At3g13930 – Dihydrolipoyllysine-residue acetyltransferase component 2 of pyruvate dehydrogenase complex, mitochondrial, Arabidopsis thaliana [Q8RWN9]

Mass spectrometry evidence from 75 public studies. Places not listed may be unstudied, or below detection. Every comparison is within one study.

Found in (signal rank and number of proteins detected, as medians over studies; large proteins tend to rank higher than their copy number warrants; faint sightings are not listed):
root; no. 180 of 4800 (7 studies, 60 to 430)
cell suspension culture; no. 290 of 4800 (1 study)
mature pollen; no. 290 of 3700 (1 study)
shoot; no. 420 of 4400 (5 studies, 180 to 950)
leaf epidermis; no. 390 of 3700 (1 study)
leaf epidermis (Arabidopsis thaliana with Fusarium graminearum); no. 390 of 3600 (1 study)
seedling; no. 460 of 3800 (19 studies, middle half 360 to 600)
leaf trichomes; no. 250 of 940 (1 study)
leaf; no. 440 of 2300 (16 studies, middle half 330 to 500)
cultured cells; no. 550 of 3500 (3 studies, 220 to 770)
whole plant; no. 680 of 4600 (5 studies, 330 to 1200)
rosette; no. 590 of 3100 (4 studies, 350 to 780)
seed; no. 800 of 4400 (2 studies, 710 to 890)
embryo; no. 660 of 1900 (1 study)
seedling (Arabidopsis thaliana with Actinacidiphila cocklensis); no. 780 of 2400 (1 study)
seedling (Arabidopsis thaliana with Actinacidiphila bryophytorum); no. 820 of 2400 (1 study)
dry seed; no. 1100 of 2800 (1 study)

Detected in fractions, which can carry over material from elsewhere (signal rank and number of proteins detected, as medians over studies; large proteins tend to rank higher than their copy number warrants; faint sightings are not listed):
leaf, ammonium sulfate fraction; no. 44 of 1300 (1 study)
root, plasma membrane; no. 180 of 4800 (1 study)
leaf, membranes; no. 210 of 2600 (1 study)
pollen, mitochondria; no. 180 of 880 (1 study)
cotyledon, soluble fraction; no. 300 of 1800 (1 study)
cell suspension culture, soluble fraction; no. 630 of 6000 (1 study)
hypocotyl, membranes; no. 250 of 910 (1 study)
chloroplasts; no. 500 of 3700 (1 study)
leaf, thylakoid membranes; no. 270 of 1100 (1 study)
seed, monosomes; no. 790 of 6300 (1 study)
hypocotyl, cytosol; no. 490 of 1700 (1 study)
seed, polysomes; no. 960 of 5300 (1 study)
shoot, thylakoids; no. 680 of 2600 (1 study)
leaf, cell wall; no. 640 of 2300 (1 study)
inflorescence, nuclei-enriched extract; no. 820 of 3200 (1 study)

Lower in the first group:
phosphate vs phosphate-starved, in Arabidopsis thaliana suspension cell cultures: 1.5x (n=4)
10 mM KNO3 vs 1 mM KNO3, in anac mutant, in roots of 11-day-old Arabidopsis thaliana seedlings: 1.5x (n=3)

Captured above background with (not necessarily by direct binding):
IMTACT affinity-purified vs crude mitochondrial fraction, flower buds, in mitochondria from flower buds of Arabidopsis thaliana expressing the IMTACT construct: 2x (n=4)
FLAG-tagged wild-type HSP70-1 pull-down vs untagged control, in anti-FLAG pull-downs from roots of Arabidopsis thaliana fei1fei2 seedlings: 3.1x (n=6)
MTF BirA mitochondrial pull-down vs wild-type control pull-down, in streptavidin pull-downs of mitochondria from Arabidopsis thaliana root cell cultures: 2.5x (n=3)
mRACE pull-down of MTF-labelled mitochondria vs wild-type negative control, root cultures, in mRACE affinity purifications from Arabidopsis thaliana root cultures: 2.4x (n=3)
Turbo-FMT pull-down vs Turbo-YFP pull-down, in streptavidin pull-downs of biotinylated proteins from Arabidopsis thaliana seedlings: 24x (n=3)